Sus scrofa RNA helicase (DDX6)

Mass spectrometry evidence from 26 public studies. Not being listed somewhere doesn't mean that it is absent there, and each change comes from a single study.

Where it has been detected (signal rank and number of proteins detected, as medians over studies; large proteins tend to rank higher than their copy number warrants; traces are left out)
oocytes [no. 150 of 1700 (1 study)]
pituitary gland [no. 590 of 6400 (1 study)]
pancreatic ductal organoids [no. 970 of 8300 (1 study)]
pancreas [no. 880 of 6500 (2 studies, 610 to 1100)]
lung [no. 730 of 4200 (2 studies, 590 to 880)]
endometrium [no. 950 of 5100 (1 study)]
proximal colon [no. 790 of 3500 (1 study)]
anterior pituitary cells [no. 1100 of 6400 (1 study)]
cecum [no. 860 of 3500 (1 study)]
small intestine submucosa [no. 550 of 1300 (1 study)]
peripheral blood mononuclear cells [no. 850 of 2800 (1 study)]
left atrium [no. 1200 of 5200 (1 study)]
cerebral cortex [no. 1100 of 4600 (1 study)]
right atrium [no. 1200 of 5200 (1 study)]
liver [no. 1300 of 5600 (1 study)]
lung lower lobe [no. 970 of 3200 (1 study)]
left ventricle [no. 1200 of 5000 (1 study)]
right ventricle [no. 1200 of 5000 (1 study)]
heart left ventricle [no. 1100 of 3500 (1 study)]
airway leukocytes [no. 900 of 2400 (1 study)]
lung upper lobe [no. 1000 of 2900 (1 study)]
distal colon [no. 1100 of 3200 (1 study)]
skeletal muscle [no. 1000 of 3000 (1 study)]
caudate nucleus [no. 1400 of 5100 (1 study)]
kidney [no. 1100 of 3300 (1 study)]
jejunum [no. 1200 of 3500 (1 study)]
longissimus dorsi muscle [no. 1500 of 5100 (1 study)]
ileum [no. 1300 of 3300 (1 study)]
duodenum [no. 1400 of 3500 (1 study)]
breast [no. 1100 of 2200 (1 study)]
granulosa cells [no. 1500 of 3700 (2 studies, 1100 to 1900)]
heart [no. 1300 of 2400 (1 study)]
artery [no. 1200 of 2100 (1 study)]
lung [no. 1900 of 4600 (1 study)]

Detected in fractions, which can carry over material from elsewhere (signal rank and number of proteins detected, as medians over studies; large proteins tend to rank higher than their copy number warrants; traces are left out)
small intestine, decellularized extracellular matrix [no. 200 of 730 (1 study)]